Cystine (entries 1 to 202 of 404)

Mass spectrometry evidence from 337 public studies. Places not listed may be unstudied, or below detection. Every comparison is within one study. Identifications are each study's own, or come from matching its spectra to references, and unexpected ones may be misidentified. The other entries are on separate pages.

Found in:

• blood plasma (Homo sapiens)  52 studies
• blood serum (Homo sapiens)  31 studies
• blood serum (Mus musculus)  23 studies
• blood plasma (Mus musculus)  21 studies
• liver (Mus musculus)  12 studies
• urine (Homo sapiens)  11 studies
• kidney (Mus musculus)  11 studies
• feces (Homo sapiens)  9 studies
• K562 cells (Homo sapiens)  6 studies
• bone marrow-derived macrophages (Mus musculus)  6 studies
• lung (Mus musculus)  5 studies
• cerebrospinal fluid (Mus musculus)  5 studies
• spleen (Mus musculus)  4 studies
• cecal contents (Mus musculus)  4 studies
• CD8+ T cells (Mus musculus)  4 studies
• urine (Mus musculus)  4 studies
• blood plasma (Rattus norvegicus)  4 studies
• cerebrospinal fluid (Homo sapiens)  3 studies
• saliva (Homo sapiens)  3 studies
• small intestine (Mus musculus)  3 studies
• hippocampus (Mus musculus)  3 studies
• liver (Rattus norvegicus)  3 studies
• liver (Homo sapiens)  2 studies
• U2OS cells (Homo sapiens)  2 studies
• blood (Homo sapiens)  2 studies
• A549 cells (Homo sapiens)  2 studies
• cerebellum (Homo sapiens)  2 studies
• leaf (Lactuca sativa)  2 studies
• tumor interstitial fluid (Mus musculus)  2 studies
• gastrocnemius muscle (Mus musculus)  2 studies
• feces (Mus musculus)  2 studies
• placenta (Mus musculus)  2 studies
• heart (Mus musculus)  2 studies
• small intestine contents (Mus musculus)  2 studies
• cecal contents (Mus musculus with Clostridium sporogenes)  2 studies
• feces (Mus musculus with Clostridium sporogenes)  2 studies
• CD4+ T cells (Mus musculus)  2 studies
• infected red blood cells (Plasmodium falciparum with Homo sapiens)  2 studies
• blood serum (Rattus norvegicus)  2 studies
• lung (Rattus norvegicus)  2 studies
• sea ice (microbial community)  2 studies
• eggs (Aedes albopictus)  1 study
• whole animal (Aphaenogaster picea)  1 study
• seedling (Arabidopsis thaliana)  1 study
• shoot (Arabidopsis thaliana)  1 study
• cultured cells (Beauveria bassiana)  1 study
• blood serum (Bos taurus)  1 study
• blood plasma (Bos taurus)  1 study
• uterine fluid (Bos taurus)  1 study
• hypocotyl explant (Brassica napus)  1 study
• whole animal (Caenorhabditis elegans)  1 study
• cultured cells (Candida albicans)  1 study
• duodenum (Canis lupus familiaris)  1 study
• ileum (Canis lupus familiaris)  1 study
• blood serum (Canis lupus familiaris)  1 study
• MDCK cells (Canis lupus familiaris)  1 study
• blood plasma (Capra hircus)  1 study
• edible part (Capsicum annuum)  1 study
• whole larvae (Centroptilum triangulifer)  1 study
• embryo (Danio rerio)  1 study
• whole body (Drosophila melanogaster)  1 study
• head (Drosophila melanogaster)  1 study
• whole body (Drosophila pseudoobscura)  1 study
• whole body (Drosophila sechellia)  1 study
• whole body (Drosophila simulans)  1 study
• fruit (Eriobotrya japonica)  1 study
• feces (Felis catus)  1 study
• latex (Hevea brasiliensis)  1 study
• sputum (Homo sapiens)  1 study
• natural killer cells (Homo sapiens)  1 study
• pancreas (Homo sapiens)  1 study
• pluripotent stem cells (Homo sapiens)  1 study
• prostate (Homo sapiens)  1 study
• bone marrow plasma (Homo sapiens)  1 study
• HT-29 cells (Homo sapiens)  1 study
• breast milk (Homo sapiens)  1 study
• skeletal muscle (Homo sapiens)  1 study
• cord blood plasma (Homo sapiens)  1 study
• blood serum (Homo sapiens with Plasmodium falciparum)  1 study
• platelets (Homo sapiens)  1 study
• NCI/ADR-RES cells (Homo sapiens)  1 study
• jejunum lumen (Homo sapiens)  1 study
• 8988T cells (Homo sapiens)  1 study
• melanoma xenograft tumor (Homo sapiens with Mus musculus)  1 study
• intestinal lumen (Homo sapiens)  1 study
• stool (Homo sapiens)  1 study
• neutrophils (Homo sapiens)  1 study
• thyroid (Homo sapiens)  1 study
• ovarian cancer cells (Homo sapiens)  1 study
• A549 cells (Homo sapiens with Rickettsia parkeri)  1 study
• inferior temporal gyrus (Homo sapiens)  1 study
• ICC21 cells (Homo sapiens)  1 study
• prostate tumor xenograft (Homo sapiens with Mus musculus)  1 study
• multiple myeloma cells (Homo sapiens)  1 study
• CD8 CAR-T cells (Homo sapiens)  1 study
• primary tumor (Homo sapiens)  1 study
• metastatic tumor (Homo sapiens)  1 study
• tear fluid (Homo sapiens)  1 study
• glioblastoma cells (Homo sapiens)  1 study
• BT-474 cells (Homo sapiens)  1 study
• CAL-120 cells (Homo sapiens)  1 study
• HCC1806 cells (Homo sapiens)  1 study
• Hs 578T cells (Homo sapiens)  1 study
• MCF7 cells (Homo sapiens)  1 study
• MDA-MB-231 cells (Homo sapiens)  1 study
• MDA-MB-468 cells (Homo sapiens)  1 study
• SUM159PT cells (Homo sapiens)  1 study
• pulmonary artery smooth muscle cells (Homo sapiens)  1 study
• MDA-MB-453 cells (Homo sapiens)  1 study
• lymphoblastoid cells (Homo sapiens)  1 study
• HEK293T cells (Homo sapiens)  1 study
• T cells (Homo sapiens)  1 study
• MIA PaCa-2 cells (Homo sapiens)  1 study
• CAR-T cells (Homo sapiens)  1 study
• SEM cells (Homo sapiens)  1 study
• red blood cells (Homo sapiens)  1 study
• red blood cells (Homo sapiens with Babesia divergens)  1 study
• clear cell renal cell carcinoma (Homo sapiens)  1 study
• kidney (Homo sapiens)  1 study
• left ventricle (Homo sapiens)  1 study
• right atrium (Homo sapiens)  1 study
• right ventricle (Homo sapiens)  1 study
• cerebral cortex (Homo sapiens)  1 study
• iPSC-derived neural progenitor cells (Homo sapiens)  1 study
• iPSC-derived forebrain neurons (Homo sapiens)  1 study
• liver (Macaca fascicularis)  1 study
• blood serum (Macaca fascicularis)  1 study
• hepatic portal vein serum (Macaca fascicularis)  1 study
• blood plasma (Macaca mulatta)  1 study
• pupa (Megachile rotundata)  1 study
• juvenile (Metacarcinus magister)  1 study
• blood plasma (Mirounga angustirostris)  1 study
• gut (Mus musculus)  1 study
• small intestinal content (Mus musculus)  1 study
• ileum (Mus musculus)  1 study
• skeletal muscle (Mus musculus)  1 study
• feces (Mus musculus with Escherichia coli)  1 study
• cecal contents (Mus musculus with Clostridioides difficile)  1 study
• anterior cortex (Mus musculus)  1 study
• cecal contents (Mus musculus with Bacteroides thetaiotaomicron with Clostridium sporogenes with Escherichia coli)  1 study
• cecal contents (Mus musculus with Bacteroides thetaiotaomicron with Clostridium sporogenes with Escherichia coli with Clostridioides difficile)  1 study
• cecal contents (Mus musculus with Bacteroides thetaiotaomicron)  1 study
• cecal contents (Mus musculus with Anaerostipes sp.)  1 study
• cecal contents (Mus musculus with Citrobacter portucalensis)  1 study
• feces (Mus musculus with Bacteroides thetaiotaomicron)  1 study
• feces (Mus musculus with Anaerostipes sp.)  1 study
• feces (Mus musculus with Citrobacter portucalensis)  1 study
• urine (Mus musculus with Bacteroides thetaiotaomicron with Collinsella aerofaciens with Eubacterium rectale with Parabacteroides distasonis with Edwardsiella tarda)  1 study
• urine (Mus musculus with Bacteroides thetaiotaomicron with Collinsella aerofaciens with Eubacterium rectale with Parabacteroides distasonis with Edwardsiella tarda with Clostridium sporogenes)  1 study
• urine (Mus musculus with Bacteroides thetaiotaomicron)  1 study
• urine (Mus musculus with Clostridium sporogenes)  1 study
• urine (Mus musculus with Anaerostipes sp.)  1 study
• urine (Mus musculus with Citrobacter portucalensis)  1 study
• blood plasma (Mus musculus with Plasmodium chabaudi)  1 study
• hypothalamus (Mus musculus)  1 study
• medulla (Mus musculus)  1 study
• midbrain (Mus musculus)  1 study
• olfactory bulb (Mus musculus)  1 study
• pons (Mus musculus)  1 study
• thalamus (Mus musculus)  1 study
• basal ganglia (Mus musculus)  1 study
• heart ventricle (Mus musculus)  1 study
• red blood cells (Mus musculus)  1 study
• duodenum (Mus musculus)  1 study
• colon (Mus musculus)  1 study
• hematopoietic stem and progenitor cells (Mus musculus)  1 study
• cecum (Mus musculus)  1 study
• cecum (Mus musculus with microbial community)  1 study
• Fh1fl/fl cells (Mus musculus)  1 study
• Fh1-/- cells (Mus musculus)  1 study
• hypothalamus neurons (Mus musculus)  1 study
• tumor-associated myeloid cells (Mus musculus)  1 study
• spleen and lymph node CD8+ T cells (Mus musculus)  1 study
• retina (Mus musculus)  1 study
• cecal contents (Mus musculus with Eggerthella lenta)  1 study
• large intestine contents (Mus musculus)  1 study
• large intestine contents (Mus musculus with Eggerthella lenta)  1 study
• small intestine contents (Mus musculus with Eggerthella lenta)  1 study
• embryonic fibroblasts (Mus musculus)  1 study
• choroid plexus (Mus musculus)  1 study
• cultured kidney cells (Mus musculus)  1 study
• fetal heart (Mus musculus)  1 study
• colon contents (Mus musculus)  1 study
• MEL cells (Mus musculus)  1 study
• erythroid progenitor cells (Mus musculus)  1 study
• embryonic liver (Mus musculus)  1 study
• embryonic cerebrospinal fluid (Mus musculus)  1 study
• frontal cortex (Mus musculus)  1 study
• colon mucosa (Mus musculus)  1 study
• extraocular muscle (Mus musculus)  1 study
• quadriceps muscle (Mus musculus)  1 study
• CAR-T cells (Mus musculus)  1 study
• CD8 CAR-T cells (Mus musculus)  1 study
• microglia (Mus musculus)  1 study
• proximal small intestine contents (Mus musculus)  1 study
• mid small intestine contents (Mus musculus)  1 study
• distal small intestine contents (Mus musculus)  1 study
• white adipose tissue (Mus musculus)  1 study
• amygdala (Mus musculus)  1 study
• bronchoalveolar lavage fluid (Mus musculus)  1 study
• Pfa1 cells (Mus musculus)  1 study
• cerebral cortex (Mus musculus)  1 study